**Zea mays ZEAMMB73_Zm00001d044648 (Alpha-L-arabinofuranosidase 1)**

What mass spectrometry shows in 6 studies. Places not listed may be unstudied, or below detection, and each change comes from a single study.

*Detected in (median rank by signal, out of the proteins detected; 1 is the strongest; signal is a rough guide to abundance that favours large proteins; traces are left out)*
root | #410 of 3100 (2 studies, 190 to 630)
root (Zea mays with Herbaspirillum seropedicae) | #370 of 1000 (1 study)
leaf | #590 of 1600 (2 studies, 280 to 890)

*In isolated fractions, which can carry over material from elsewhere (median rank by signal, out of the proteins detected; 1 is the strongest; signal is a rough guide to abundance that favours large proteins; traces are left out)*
leaf, depleted of abundant proteins | #290 of 2100 (1 study)

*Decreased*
leaves of drought-sensitive popcorn inbred line L61 (Zea mays var. everta); water stress vs well-watered: 8.3-fold (n=3)
leaves of popcorn maize seedlings of the osmotic-tolerant inbred line 1824-2; PEG osmotic stress vs control in tolerant line: 3.4-fold (n=3)
leaves of popcorn maize seedlings of the osmotic-sensitive inbred line 1877-3; PEG osmotic stress vs control in sensitive line: 2.5-fold (n=3)